== Zinc finger CCCH domain-containing protein 64 (At5g56900) in Arabidopsis thaliana [Q84WU9] ==

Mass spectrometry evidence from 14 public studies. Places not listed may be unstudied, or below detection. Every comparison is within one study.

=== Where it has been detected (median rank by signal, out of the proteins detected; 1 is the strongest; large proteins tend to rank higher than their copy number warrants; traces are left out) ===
  root — #2800 of 7100 (4 studies, 1700 to 4400)
  seedling — #2500 of 4900 (3 studies, 1400 to 3200)
  seed — #3500 of 7800 (1 study)
  cell suspension culture — #3100 of 4800 (1 study)
  whole plant — #4400 of 7500 (2 studies, 2900 to 6000)

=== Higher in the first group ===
  nitrogen starvation vs control with nitrogen, in atg7 knockout [Arabidopsis thaliana plants]: 2.1× (n=4)

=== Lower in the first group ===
  72 h white light vs 0 h (etiolated) [whole seedlings of Arabidopsis thaliana Col-0 grown 3 days in the dark]: 6.1× (n=3)
  96 h white light vs 0 h (etiolated) [whole seedlings of Arabidopsis thaliana Col-0 grown 3 days in the dark]: 5.6× (n=3)
  carbon starvation vs control with carbon, in atg5 knockout [Arabidopsis thaliana plants]: quantified only in atg5 control (n=4)
  nitrogen starvation vs control with nitrogen, in atg5 knockout [Arabidopsis thaliana plants]: 2.2× (n=4)

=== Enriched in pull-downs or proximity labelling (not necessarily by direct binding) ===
  CASP1-TurboID vs cytosolic TurboID [streptavidin pull-downs from roots of Arabidopsis thaliana seedlings fed biotin]: 20× (n=3)
  CASP1-TurboID vs plasma membrane TurboID (SYP122) [streptavidin pull-downs from roots of Arabidopsis thaliana seedlings fed biotin]: 27× (n=3)